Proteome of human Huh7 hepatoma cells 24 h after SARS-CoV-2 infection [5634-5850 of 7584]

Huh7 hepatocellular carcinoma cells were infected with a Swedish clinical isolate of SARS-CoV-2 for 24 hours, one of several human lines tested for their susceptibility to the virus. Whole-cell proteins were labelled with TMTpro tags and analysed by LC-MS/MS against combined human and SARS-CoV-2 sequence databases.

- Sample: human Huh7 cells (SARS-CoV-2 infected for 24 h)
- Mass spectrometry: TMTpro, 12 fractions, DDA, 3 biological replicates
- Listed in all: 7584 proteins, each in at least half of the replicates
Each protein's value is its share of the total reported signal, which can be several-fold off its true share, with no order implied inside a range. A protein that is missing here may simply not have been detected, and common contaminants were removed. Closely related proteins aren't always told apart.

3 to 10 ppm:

| symbol | protein name |
| --- | --- |
| ABHD17B | Alpha/beta hydrolase domain-containing protein 17B |
| ABHD3 | Phospholipase ABHD3 |
| ABHD6 | Monoacylglycerol lipase ABHD6 |
| ACSL5 | Long-chain-fatty-acid--CoA ligase 5 |
| ACTR1B | Beta-centractin |
| AGAP3 | Arf-GAP with GTPase, ANK repeat and PH domain-containing protein 3 |
| ANKMY2 | Ankyrin repeat and MYND domain-containing protein 2 |
| AP5B1 | AP-5 complex subunit beta-1 |
| ARHGAP29 | Rho GTPase-activating protein 29 |
| ARHGAP8 | Rho GTPase-activating protein 8 |
| ARL10 | ADP-ribosylation factor-like protein 10 |
| ARL15 | ADP-ribosylation factor-like protein 15 |
| ASXL2 | Putative Polycomb group protein ASXL2 |
| ATP7A | Copper-transporting ATPase 1 |
| AVL9 | Late secretory pathway protein AVL9 homolog |
| BCL2L1 | Bcl-2-like protein 1 |
| BORCS5 | BLOC-1-related complex subunit 5 |
| BRSK2 | Serine/threonine-protein kinase BRSK2 |
| BSDC1 | BSD domain-containing protein 1 |
| C15orf40 | UPF0235 protein C15orf40 |
| C4A | Complement C4-A |
| C5orf24 | UPF0461 protein C5orf24 |
| CAPG | Macrophage-capping protein |
| CAPN5 | Calpain-5 |
| CASC3 | Protein CASC3 |
| CAVIN1 | Caveolae-associated protein 1 |
| CCDC88C | Protein Daple |
| CCNC | Cyclin-C |
| CDC42BPA | Serine/threonine-protein kinase MRCK alpha |
| CDCA7 | Cell division cycle-associated protein 7 |
| CDK2AP1 | Cyclin-dependent kinase 2-associated protein 1 |
| CENPT | Centromere protein T |
| CEP135 | Centrosomal protein of 135 kDa |
| CEP41 | Centrosomal protein of 41 kDa |
| CHM | Rab proteins geranylgeranyltransferase component A 1 |
| COL4A1 | Collagen alpha-1(IV) chain |
| COL4A2 | Collagen alpha-2(IV) chain |
| COL6A1 | Collagen alpha-1(VI) chain |
| COQ8B | Atypical kinase COQ8B, mitochondrial |
| CORO1A | Coronin-1A |
| COX18 | Cytochrome c oxidase assembly protein COX18, mitochondrial |
| CRACD | Capping protein-inhibiting regulator of actin dynamics |
| CREG1 | Protein CREG1 |
| CTDSP1 | Carboxy-terminal domain RNA polymerase II polypeptide A small phosphatase 1 |
| CUTA | Protein CutA |
| CYB561A3 | Lysosomal membrane ascorbate-dependent ferrireductase CYB561A3 |
| DAPK3 | Death-associated protein kinase 3 |
| DCTD | Deoxycytidylate deaminase |
| DDX19B | ATP-dependent RNA helicase DDX19B |
| DHDDS | Dehydrodolichyl diphosphate synthase complex subunit DHDDS |
| DPCD | Protein DPCD |
| DPH5 | Diphthine methyl ester synthase |
| DPY19L3 | Protein C-mannosyl-transferase DPY19L3 |
| DYNLL2 | Dynein light chain 2, cytoplasmic |
| ELL2 | RNA polymerase II elongation factor ELL2 |
| EML2 | Echinoderm microtubule-associated protein-like 2 |
| ENGASE | Cytosolic endo-beta-N-acetylglucosaminidase |
| ERCC6 | DNA excision repair protein ERCC-6 |
| ERO1B | ERO1-like protein beta |
| EXO1 | Exonuclease 1 |
| FAM118B | Protein FAM118B |
| FAM133B | Protein FAM133B |
| FBXL6 | F-box/LRR-repeat protein 6 |
| FHIP2A | FHF complex subunit HOOK interacting protein 2A |
| FOXA1 | Hepatocyte nuclear factor 3-alpha |
| GEMIN8 | Gem-associated protein 8 |
| GGA3 | ADP-ribosylation factor-binding protein GGA3 |
| GTSE1 | G2 and S phase-expressed protein 1 |
| H2BC1 | Histone H2B type 1-A |
| HDAC3 | Histone deacetylase 3 |
| HERPUD1 | Homocysteine-responsive endoplasmic reticulum-resident ubiquitin-like domain member 1 protein |
| HLA-A | HLA class I histocompatibility antigen, A alpha chain |
| HLA-B | HLA class I histocompatibility antigen, B alpha chain |
| HMGXB4 | HMG domain-containing protein 4 |
| IGSF3 | Immunoglobulin superfamily member 3 |
| IGSF8 | Immunoglobulin superfamily member 8 |
| IRAK1 | Interleukin-1 receptor-associated kinase 1 |
| JADE3 | Protein Jade-3 |
| JMY | Junction-mediating and -regulatory protein |
| KALRN | Kalirin |
| KCT2 | Keratinocyte-associated transmembrane protein 2 |
| KDM3A | Lysine-specific demethylase 3A |
| KIFC3 | Kinesin-like protein KIFC3 |
| KLHL12 | Kelch-like protein 12 |
| KRT19 | Keratin, type I cytoskeletal 19 |
| L3MBTL3 | Lethal(3)malignant brain tumor-like protein 3 |
| LATS1 | Serine/threonine-protein kinase LATS1 |
| LHPP | Phospholysine phosphohistidine inorganic pyrophosphate phosphatase |
| LMBRD2 | G-protein coupled receptor-associated protein LMBRD2 |
| LRP10 | Low-density lipoprotein receptor-related protein 10 |
| LRP6 | Low-density lipoprotein receptor-related protein 6 |
| LYRM1 | LYR motif-containing protein 1 |
| MAGED1 | Melanoma-associated antigen D1 |
| MAP7 | Ensconsin |
| MBD1 | Methyl-CpG-binding domain protein 1 |
| MDP1 | Magnesium-dependent phosphatase 1 |
| MED13 | Mediator of RNA polymerase II transcription subunit 13 |
| METAP1D | Methionine aminopeptidase 1D, mitochondrial |
| METTL9 | Protein-L-histidine N-pros-methyltransferase |
| MITD1 | MIT domain-containing protein 1 |
| MKNK1 | MAP kinase-interacting serine/threonine-protein kinase 1 |
| MRPL52 | Large ribosomal subunit protein mL52 |
| MSL1 | Male-specific lethal 1 homolog |
| MSRB2 | Methionine-R-sulfoxide reductase B2, mitochondrial |
| MT-ND4 | NADH-ubiquinone oxidoreductase chain 4 |
| MTFMT | Methionyl-tRNA formyltransferase, mitochondrial |
| N4BP2 | NEDD4-binding protein 2 |
| NAB2 | NGFI-A-binding protein 2 |
| NBR1 | Next to BRCA1 gene 1 protein |
| NEURL4 | Neuralized-like protein 4 |
| NFATC3 | Nuclear factor of activated T-cells, cytoplasmic 3 |
| NKAPD1 | Uncharacterized protein NKAPD1 |
| NKIRAS2 | NF-kappa-B inhibitor-interacting Ras-like protein 2 |
| NOMO1 | BOS complex subunit NOMO1 |
| NRDE2 | Nuclear exosome regulator NRDE2 |
| NSUN6 | tRNA (cytosine(72)-C(5))-methyltransferase NSUN6 |
| NUS1 | Dehydrodolichyl diphosphate synthase complex subunit NUS1 |
| OSTF1 | Osteoclast-stimulating factor 1 |
| PAGR1 | PAXIP1-associated glutamate-rich protein 1 |
| PAM | Peptidyl-glycine alpha-amidating monooxygenase |
| PARP12 | Protein mono-ADP-ribosyltransferase PARP12 |
| PASK | PAS domain-containing serine/threonine-protein kinase |
| PAX6 | Paired box protein Pax-6 |
| PCDH7 | Protocadherin-7 |
| PCDHB5 | Protocadherin beta-5 |
| PCSK6 | Proprotein convertase subtilisin/kexin type 6 |
| PCYOX1L | Prenylcysteine oxidase 1-like |
| PDE8A | High affinity cAMP-specific and IBMX-insensitive 3',5'-cyclic phosphodiesterase 8A |
| PEX10 | Peroxisome biogenesis factor 10 |
| PIGO | GPI ethanolamine phosphate transferase 3, catalytic subunit |
| PKMYT1 | Membrane-associated tyrosine- and threonine-specific cdc2-inhibitory kinase |
| PLEKHA7 | Pleckstrin homology domain-containing family A member 7 |
| PLPP6 | Polyisoprenoid diphosphate/phosphate phosphohydrolase PLPP6 |
| POGLUT1 | Protein O-glucosyltransferase 1 |
| POMGNT1 | Protein O-linked-mannose beta-1,2-N-acetylglucosaminyltransferase 1 |
| PON1 | Serum paraoxonase/arylesterase 1 |
| PPP1CC | Serine/threonine-protein phosphatase PP1-gamma catalytic subunit |
| PPP1R12C | Protein phosphatase 1 regulatory subunit 12C |
| PPP2R5A | Serine/threonine-protein phosphatase 2A 56 kDa regulatory subunit alpha isoform |
| PRKD3 | Serine/threonine-protein kinase D3 |
| PRPF39 | Pre-mRNA-processing factor 39 |
| PRSS3 | Trypsin-3 |
| PTPN14 | Tyrosine-protein phosphatase non-receptor type 14 |
| RALGAPA1 | Ral GTPase-activating protein subunit alpha-1 |
| RAPGEF2 | Rap guanine nucleotide exchange factor 2 |
| RAPH1 | Ras-associated and pleckstrin homology domains-containing protein 1 |
| RASSF8 | Ras association domain-containing protein 8 |
| RAVER2 | Ribonucleoprotein PTB-binding 2 |
| RCOR3 | REST corepressor 3 |
| REL | Proto-oncogene c-Rel |
| RHOF | Rho-related GTP-binding protein RhoF |
| RPS6KB2 | Ribosomal protein S6 kinase beta-2 |
| RTKN | Rhotekin |
| SAPCD2 | Suppressor APC domain-containing protein 2 |
| SATB2 | DNA-binding protein SATB2 |
| SERPINA6 | Corticosteroid-binding globulin |
| SGCE | Epsilon-sarcoglycan |
| SGSH | N-sulphoglucosamine sulphohydrolase |
| SHROOM3 | Protein Shroom3 |
| SKA3 | Spindle and kinetochore-associated protein 3 |
| SLC11A2 | Natural resistance-associated macrophage protein 2 |
| SLC1A3 | Excitatory amino acid transporter 1 |
| SLC1A4 | Neutral amino acid transporter A |
| SLC25A44 | Solute carrier family 25 member 44 |
| SLC27A3 | Long-chain fatty acid transport protein 3 |
| SLC35E1 | Solute carrier family 35 member E1 |
| SLC44A1 | Choline transporter-like protein 1 |
| SLC7A1 | High affinity cationic amino acid transporter 1 |
| SLC7A6OS | Probable RNA polymerase II nuclear localization protein SLC7A6OS |
| SMAD2 | Mothers against decapentaplegic homolog 2 |
| SMAD5 | Mothers against decapentaplegic homolog 5 |
| SMARCD3 | SWI/SNF-related matrix-associated actin-dependent regulator of chromatin subfamily D member 3 |
| SPC25 | Kinetochore protein Spc25 |
| SREBF1 | Sterol regulatory element-binding protein 1 |
| STAMBP | STAM-binding protein |
| STARD9 | StAR-related lipid transfer protein 9 |
| STEAP1 | STEAP1 protein |
| STK3 | Serine/threonine-protein kinase 3 |
| SUCO | SUN domain-containing ossification factor |
| TAB2 | TGF-beta-activated kinase 1 and MAP3K7-binding protein 2 |
| TAB3 | TGF-beta-activated kinase 1 and MAP3K7-binding protein 3 |
| TBC1D10A | TBC1 domain family member 10A |
| TBC1D20 | TBC1 domain family member 20 |
| TEAD1 | Transcriptional enhancer factor TEF-1 |
| TENM3 | Teneurin-3 |
| TM7SF2 | Delta(14)-sterol reductase TM7SF2 |
| TMEM126B | Complex I assembly factor TMEM126B, mitochondrial |
| TMEM131L | Transmembrane protein 131-like |
| TMEM68 | DGAT1/2-independent enzyme synthesizing storage lipids |
| TNFAIP2 | Tumor necrosis factor alpha-induced protein 2 |
| TRAPPC9 | Trafficking protein particle complex subunit 9 |
| TRIM56 | E3 ubiquitin-protein ligase TRIM56 |
| TTF1 | Transcription termination factor 1 |
| UBIAD1 | UbiA prenyltransferase domain-containing protein 1 |
| UBR3 | E3 ubiquitin-protein ligase UBR3 |
| ULBP3 | UL16-binding protein 3 |
| URGCP | Up-regulator of cell proliferation |
| UVRAG | UV radiation resistance-associated gene protein |
| VKORC1L1 | Vitamin K epoxide reductase complex subunit 1-like protein 1 |
| WASF1 | Actin-binding protein WASF1 |
| WASHC2A | WASH complex subunit 2A |
| WRAP53 | Telomerase Cajal body protein 1 |
| WWP2 | NEDD4-like E3 ubiquitin-protein ligase WWP2 |
| ZBTB2 | Zinc finger and BTB domain-containing protein 2 |
| ZBTB21 | Zinc finger and BTB domain-containing protein 21 |
| ZBTB34 | Zinc finger and BTB domain-containing protein 34 |
| ZBTB8OS | Protein archease |
| ZC2HC1A | Zinc finger C2HC domain-containing protein 1A |
| ZEB1 | Zinc finger E-box-binding homeobox 1 |
| ZFAND2B | AN1-type zinc finger protein 2B |
| ZFAND5 | AN1-type zinc finger protein 5 |
| ZFHX3 | Zinc finger homeobox protein 3 |
| ZFP1 | Zinc finger protein 1 homolog |
| ZNF317 | Zinc finger protein 317 |
| ZNF445 | Zinc finger protein 445 |
| ZNF646 | Zinc finger protein 646 |
| ZNF655 | Zinc finger protein 655 |